TG O-18:0_16:1_18:1

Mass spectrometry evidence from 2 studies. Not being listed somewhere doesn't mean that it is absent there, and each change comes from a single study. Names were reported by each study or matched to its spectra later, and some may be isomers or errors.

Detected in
ear skin (Mus musculus)  1 study
mPDAC1 cells (Mus musculus)  1 study
pancreatic cancer cells (Mus musculus)  1 study

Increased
KrasG12D; Trp53-null mouse pancreatic ductal adenocarcinoma cells (mPDAC1) cultured in TIFM supplemented with 1.149 mM arginine vs KrasG12D; Trp53-null mouse pancreatic ductal adenocarcinoma cells (mPDAC1) cultured in TIFM | arginine supplementation (1.149 mM) vs none, in TIFM with lipid-replete serum | 2.4× (n=3)

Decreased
KrasG12D; Trp53-null mouse pancreatic ductal adenocarcinoma cells (mPDAC1) cultured in RPMI-1640 | lipid-depleted vs lipid-replete serum, in RPMI | 1.8× (n=3)
KrasG12D; Trp53-null mouse pancreatic ductal adenocarcinoma cells (mPDAC1) cultured in TIFM | lipid-depleted vs lipid-replete serum, in TIFM | 3.7× (n=3)
KrasG12D; Trp53-null mouse pancreatic ductal adenocarcinoma cells (mPDAC1) cultured in TIFM supplemented with 1.149 mM arginine | lipid-depleted vs lipid-replete serum, in TIFM + arginine | 1.9× (n=3)